ATP14 ATP synthase subunit H, mitochondrial in Saccharomyces cerevisiae

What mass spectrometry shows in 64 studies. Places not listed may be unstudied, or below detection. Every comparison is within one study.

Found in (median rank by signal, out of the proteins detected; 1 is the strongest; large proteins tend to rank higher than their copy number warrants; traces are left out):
• colonies: no. 21 of 2500 (1 study)
• meiotic cells: no. 320 of 2600 (1 study)
• cultured cells: no. 810 of 3200 (51 studies, middle half 440 to 1300)

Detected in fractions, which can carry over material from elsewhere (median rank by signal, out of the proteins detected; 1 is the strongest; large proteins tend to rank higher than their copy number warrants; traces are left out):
• cultured cells, nucleus: no. 120 of 3300 (1 study)
• cultured cells, 3,000 g pellet: no. 170 of 3900 (1 study)
• cultured cells, 1,000 g pellet: no. 200 of 3900 (1 study)
• cultured cells, mitochondria: no. 180 of 2800 (4 studies, 82 to 480)
• cultured cells, 6,000 g pellet: no. 330 of 4000 (1 study)
• cultured cells, soluble fraction: no. 600 of 2700 (1 study)
• cultured cells, insoluble fraction: no. 660 of 3000 (2 studies, 590 to 730)

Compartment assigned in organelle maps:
• mitochondrion: yeast cells

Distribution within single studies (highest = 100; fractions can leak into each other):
• fractions of cultured cells: 30 kDa filter retentate 100, 50 kDa filter retentate 33, 100 kDa filter retentate 14
• fractions of cultured cells: 3,000 g pellet 100, 1,000 g pellet 79, 6,000 g pellet 36, 12,000 g pellet 1

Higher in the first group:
• 42 °C for 60 min vs 25 °C, Hsf1-depleted Msn2/4-deleted cells [Saccharomyces cerevisiae cells]: 1.6-fold (n=3)
• PAN3 deletion vs wild type [Saccharomyces cerevisiae cells]: 1.5-fold (n=4)
• desiccated and rehydrated soluble fraction vs total lysate [clarified lysate of Saccharomyces cerevisiae BY4742 cells from log-phase culture]: 2.3-fold (n=3)
• ethanol vs glucose as carbon source, wild type [Saccharomyces cerevisiae cells]: 5.8-fold (n=4)

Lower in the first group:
• Hsf1 depletion with Msn2/Msn4 deletion vs wild type, at 37 °C for 60 min [Saccharomyces cerevisiae cells]: 1.7-fold (n=3)
• 2 h recovery vs YPE growth, wild type [Saccharomyces cerevisiae cells]: 2.1-fold (n=3)
• 8 mM DTT (2 h) vs untreated [whole-cell homogenate of Saccharomyces cerevisiae (strain SSY122) cells grown in SCD medium]: 1.5-fold (n=3)

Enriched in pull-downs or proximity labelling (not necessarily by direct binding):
• eGFP-Atg8 pull-down vs untagged control [anti-GFP pull-downs from rapamycin-treated Saccharomyces cerevisiae cells]: 9.6-fold (n=4)
• Cdc48-FLAG pull-down vs untagged control, at 48 h of growth [anti-FLAG pull-downs from Saccharomyces cerevisiae cells]: 2.4-fold (n=4)